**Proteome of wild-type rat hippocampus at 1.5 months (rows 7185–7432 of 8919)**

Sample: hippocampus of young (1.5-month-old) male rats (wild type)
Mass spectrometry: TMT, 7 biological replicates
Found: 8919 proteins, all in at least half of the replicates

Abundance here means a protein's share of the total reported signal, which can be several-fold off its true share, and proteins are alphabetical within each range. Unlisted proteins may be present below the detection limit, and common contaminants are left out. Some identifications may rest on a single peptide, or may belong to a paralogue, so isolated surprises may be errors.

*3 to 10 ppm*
6330403K07Rikl – LOC691995 protein
Abcc10 – ATP-binding cassette sub-family C member 10
Acss3 – Acyl-CoA synthetase short-chain family member 3, mitochondrial
Adgrv1 – Adhesion G-protein coupled receptor V1
Aktip – AKT-interacting protein
Aldoart2 – Fructose-bisphosphate aldolase
Alkbh3 – Alpha-ketoglutarate-dependent dioxygenase alkB homolog 3
Amer3 – APC membrane recruitment protein 3
Ankrd52 – Ankyrin repeat domain 52
Ap5m1 – AP-5 complex subunit mu-1
Arhgap27 – Rho GTPase-activating protein 27
Asb13 – Ankyrin repeat and SOCS box-containing 13
Atrnl1 – Attractin like 1
B3gat1 – Galactosylgalactosylxylosylprotein 3-beta-glucuronosyltransferase 1
B9d1 – B9 domain-containing protein 1
Btbd6 – BTB domain containing 6
C20h6orf89 – Similar to human chromosome 6 open reading frame 89
C5
Ca5b – Carbonic anhydrase 5B, mitochondrial
Carns1 – Carnosine synthase 1
Ccdc120 – Coiled-coil domain containing 120
Ccdc86 – Coiled-coil domain-containing protein 86
Cd276 – CD276 antigen
Cdk12 – Cyclin-dependent kinase 12
Cdk4 – Cyclin-dependent kinase 4
Cep135 – Centrosomal protein 135
Ces1e – Carboxylesterase 1E
Chrna4 – Neuronal acetylcholine receptor subunit alpha-4
Chuk – Inhibitor of nuclear factor kappa-B kinase subunit alpha
Ciita
Clcn5 – H(+)/Cl(-) exchange transporter 5
Clec14a – C-type lectin domain family 14 member A
Colec12 – Collectin-12
Crabp2 – Cellular retinoic acid-binding protein 2
Cyp4f17 – Cytochrome P450, family 4, subfamily f, polypeptide 39
Ddx27 – Probable ATP-dependent RNA helicase DDX27
Dennd1b – DENN domain containing 1B
Dhrsx – Polyprenol dehydrogenase
Dipk1b – Divergent protein kinase domain 1B
Dnd1 – Dead end protein homolog 1
Dpf3 – Double PHD fingers 3
Dtx3l – E3 ubiquitin-protein ligase
Dusp13b – Dual specificity protein phosphatase
Eef2k – Eukaryotic elongation factor 2 kinase
Ehhadh – Peroxisomal bifunctional enzyme
Eif2d – Eukaryotic translation initiation factor 2D
Emilin3 – Elastin microfibril interfacer 3
Emsy – EMSY transcriptional repressor, BRCA2 interacting
Exoc3l4
Fam131a – Family with sequence similarity 131, member A
Fbxo38 – F-box protein 38
Folr1 – Folate receptor alpha
Ftsj3 – pre-rRNA 2'-O-ribose RNA methyltransferase FTSJ3
Fyb1 – FYN-binding protein 1
Galnt14
Gatad2a – GATA zinc finger domain containing 2A
Gfod2 – Gfo/Idh/MocA-like oxidoreductase domain containing 2
Gpalpp1 – GPALPP motifs-containing protein 1
Gpr108 – Protein GPR108
Higd1a – HIG1 domain family member 1A, mitochondrial
Hopx – Homeodomain-only protein
Igg-2a – Ig gamma-2A chain C region
Igtp
Ints7 – Integrator complex subunit 7
Kiaa0232 – KIAA0232 homolog
Kif7 – Kinesin family member 7
Klhl12 – Kelch-like family member 12
Klhl3 – Kelch-like protein 3
Lpxn – Leupaxin
Lratd1 – Fam84a protein
Maf1 – Repressor of RNA polymerase III transcription MAF1 homolog
Man1c1 – alpha-1,2-Mannosidase
Mapk4 – Mitogen-activated protein kinase 4
Mcfd2 – Multiple coagulation factor deficiency protein 2 homolog
Mest – Mesoderm-specific transcript homolog protein
Mettl14
Mfsd1 – Lysosomal dipeptide transporter MFSD1
Micu2 – Calcium uptake protein 2, mitochondrial
Morc2 – MORC family CW-type zinc finger 2
Mpnd – MPN domain-containing protein
Mrpl2 – Large ribosomal subunit protein uL2m
Mrpl57
Msr1 – Macrophage scavenger receptor 1
Myo1f – Myosin IF
Nadk
Ndor1 – NADPH-dependent diflavin oxidoreductase 1
Ndufb2
Nkrfl
Nop2 – Nucleolar protein 1
Ormdl3 – ORM1-like protein 3
Pan2 – PAN2-PAN3 deadenylation complex catalytic subunit Pan2
Pank3 – Pantothenate kinase 3
Parm1 – Prostate androgen-regulated mucin-like protein 1
Pde7b – Phosphodiesterase
Per2 – Period circadian protein homolog 2
Phc2 – Polyhomeotic homolog 2
Phospho2 – Pyridoxal phosphate phosphatase PHOSPHO2
Plekha3
Pnoc – Prepronociceptin
Polr3e – RNA polymerase III subunit E
Ppwd1 – Peptidylprolyl isomerase domain and WD repeat-containing protein 1
Pxmp2 – Peroxisomal membrane protein 2
Pygo2 – Pygopus family PHD finger 2
Rab37 – small monomeric GTPase
Rab3gap1 – Rab3 GTPase-activating protein catalytic subunit
Rgs4 – Regulator of G-protein signaling 4
Rnd2 – Rho family GTPase 2
Rnf146 – E3 ubiquitin-protein ligase RNF146
Rnf185 – E3 ubiquitin-protein ligase RNF185
Rrp12 – Ribosomal RNA processing 12
Saal1 – Protein SAAL1
Scamp3 – Secretory carrier-associated membrane protein
Scyl3 – SCY1 like pseudokinase 3
Setd1a – [histone H3]-lysine(4) N-methyltransferase
Sik2 – non-specific serine/threonine protein kinase
Slc18a3 – Vesicular acetylcholine transporter
Slc39a11 – Zinc transporter ZIP11
Slc45a1 – Proton-associated sugar transporter A
Smtn – Smoothelin
Sox2
Ssh1 – protein-serine/threonine phosphatase
St3gal5 – Lactosylceramide alpha-2,3-sialyltransferase
Stac – SH3 and cysteine-rich domain-containing protein
Steap3 – STEAP3 metalloreductase
Sult1a1 – Sulfotransferase 1A1
Taf11 – Transcription initiation factor TFIID subunit 11
Taf12 – Transcription initiation factor TFIID subunit 12
Tbc1d19
Tgfb2 – Transforming growth factor beta
Tlnrd1 – Talin rod domain-containing protein 1
Tmem184b – Transmembrane protein 184B
Tmem74
Trpc4ap
Trps1 – Zinc finger transcription factor Trps1
Tulp4 – Tubby-related protein 4
Txndc16 – Thioredoxin domain containing 16
Usf1
Usp9y
Utp6 – UTP6 small subunit processome component
Vhl – von Hippel-Lindau disease tumor suppressor
Wdr17 – WD repeat domain 17
Yju2 – Splicing factor YJU2
Zcchc8 – Zinc finger CCHC domain-containing protein 8
Znf143 – Zinc finger protein 143

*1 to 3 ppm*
Abcc5 – ATP-binding cassette sub-family C member 5
Abcc9 – ATP-binding cassette sub-family C member 9
Acat2l1 – Acetyl-CoA acetyltransferase 2-like 1
Ap4s1
Appbp2 – Amyloid protein-binding protein 2
Arhgef37 – Rho guanine nucleotide exchange factor 37
Atp6v1b1 – Vacuolar proton pump subunit B
Bbip1 – BBSome interacting protein 1
Bbs4 – Bardet-Biedl syndrome 4
Birc2 – RING-type E3 ubiquitin transferase
Brms1l – BRMS1 like transcriptional repressor
C10h5orf15 – Similar to human chromosome 5 open reading frame 15
Casc3 – Protein CASC3
Casp7
Ccdc191 – Coiled-coil domain containing 191
Cd163 – Scavenger receptor cysteine-rich type 1 protein M130
Cd320 – CD320 antigen
Cep43 – Centrosomal protein 43
Cers5 – Ceramide synthase 5
Chchd5 – Coiled-coil-helix-coiled-coil-helix domain containing 5
Chpt1 – Cholinephosphotransferase 1
Chst1 – Carbohydrate sulfotransferase 1
Clock
Cntf – Ciliary neurotrophic factor
Dicer1 – ribonuclease III
Dnajc28 – DnaJ heat shock protein family (Hsp40) member C28
Ebpl – EBP like
Efcab14 – EF-hand calcium binding domain 14
Epn3 – Epsin-3
Erc1 – ELKS/RAB6-interacting/CAST family member 1
Exo5 – Exonuclease V
Exosc2 – Exosome complex component RRP4
Exosc9 – Exosome complex component RRP45
Fbxw2 – F-box/WD repeat-containing protein 2
Fem1a – Protein fem-1 homolog A
Fez2 – Fasciculation and elongation protein zeta 2
Fgfbp1 – Fibroblast growth factor binding protein 1
Foxj3 – Forkhead box J3
Gle1 – mRNA export factor GLE1
Golim4 – Golgi integral membrane protein 4
Golm1 – Golgi membrane protein 1
Grip2 – Glutamate receptor-interacting protein 2
Hdac8 – Histone deacetylase 8
Herpud2 – Homocysteine-responsive endoplasmic reticulum-resident ubiquitin-like domain member 2 protein
Il2rg – Ab2-183
Ints15 – Integrator complex subunit 15
Kdm2a
Lcat – Phosphatidylcholine-sterol acyltransferase
Lhfpl4 – LHFPL tetraspan subfamily member 4 protein
Lhfpl5 – LHFPL tetraspan subfamily member 5 protein
Lrrc1 – Leucine-rich repeat-containing protein 1
Lrrc61 – Leucine-rich repeat-containing protein 61
Matn2 – Matrilin 2
Med1 – Mediator of RNA polymerase II transcription subunit 1
Mid1ip1 – Mid1-interacting protein 1
Mlxipl – Carbohydrate-responsive element-binding protein
Msh6 – DNA mismatch repair protein
Nmnat2 – Nicotinamide-nucleotide adenylyltransferase
Nprl2 – NPR2-like, GATOR1 complex subunit
Pabir1 – P2R1A-PPP2R2A-interacting phosphatase regulator 1
Pdgfrb – Platelet-derived growth factor receptor beta
Pdrg1 – p53 and DNA damage-regulated protein 1
Pign – GPI ethanolamine phosphate transferase 1
Plcg2 – 1-phosphatidylinositol 4,5-bisphosphate phosphodiesterase gamma-2
Pno1 – RNA-binding protein PNO1
Polr2c – DNA-directed RNA polymerase II subunit RPB3
Rab5if – RAB5 interacting factor
Rims1 – Regulating synaptic membrane exocytosis 1
Rnf216
Rrp15 – RRP15-like protein
Scamp2 – Secretory carrier-associated membrane protein
Selenoh – Selenoprotein H
Sema3c – Semaphorin-3C
Sema6a – Semaphorin-6A
Slc10a4 – Sodium/bile acid cotransporter 4
Slc5a5 – Solute carrier family 5 member 5
Slu7
Susd4 – Sushi domain-containing protein 4
Tada3 – Transcriptional adapter 3
Tcirg1 – V-type proton ATPase subunit a
Tkt – Transketolase
Tmeff2
Tmem127
Tpcn1 – Two pore calcium channel protein 1
Tspan15
Tspan8 – Tetraspanin
Uchl5 – Ubiquitin carboxyl-terminal hydrolase
Unc13c
Ust – Uronyl 2-sulfotransferase
Utp3 – Something about silencing protein 10
Vav2 – Vav guanine nucleotide exchange factor 2
Vipr2 – Vasoactive intestinal polypeptide receptor 2
Virma – Vir like m6A methyltransferase associated
Wdpcp – WD repeat containing planar cell polarity effector
Wdr44
Wwp2
Xaf1 – XIAP associated factor 1
Xpa – DNA repair protein complementing XP-A cells homolog
Ypel1
Zcrb1 – Zinc finger CCHC-type and RNA-binding motif-containing protein 1
Zfp281
Zfp541 – Zinc finger protein 541
Zfyve28 – Lateral signaling target protein 2 homolog
Zhx1 – Zinc fingers and homeoboxes protein 1